Title: Staphylococcus aureus Uncharacterized protein (SAUSA300_0027)

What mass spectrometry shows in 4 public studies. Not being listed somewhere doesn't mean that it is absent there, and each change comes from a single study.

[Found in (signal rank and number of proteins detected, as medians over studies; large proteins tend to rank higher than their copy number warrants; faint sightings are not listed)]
* cultured cells | #1100 of 1900 (2 studies)

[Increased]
* growth in milk vs growth on BHI [Staphylococcus aureus JE2 (MRSA) cultures grown on agar]: 1.5× (n=5)
* growth in milk vs growth on bovine serum [Staphylococcus aureus JE2 (MRSA) cultures grown on agar]: quantified only in Milk (n=5)

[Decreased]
* 500 µM 2,2-dipyridyl (6 h) vs untreated [Staphylococcus aureus USA300 LAC wild-type cells grown in TSB]: 2.5× (n=3)
* growth on bovine serum vs growth on BHI [Staphylococcus aureus JE2 (MRSA) cultures grown on agar]: quantified only in BHI (n=5)